**Bos taurus GBA (Glucosylceramidase)**

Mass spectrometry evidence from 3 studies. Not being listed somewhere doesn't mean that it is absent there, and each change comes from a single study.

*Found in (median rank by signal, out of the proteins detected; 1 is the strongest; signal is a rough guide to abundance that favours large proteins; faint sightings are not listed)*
- MDBK cells (Bos taurus with Caprine alphaherpesvirus 1)  rank 1200 of 3100 (1 study)
- MDBK cells  rank 1200 of 3100 (1 study)
- endometrial epithelial cells  rank 930 of 1700 (1 study)
- peripheral blood lymphocytes  rank 1300 of 1900 (1 study)

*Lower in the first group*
- peripheral blood lymphocytes of cows whose calves had bovine neonatal pancytopenia (immune deviant phenotype) | pokeweed mitogen (48 h) vs unstimulated, in BNP immune deviant cows | 4.6-fold (n=2)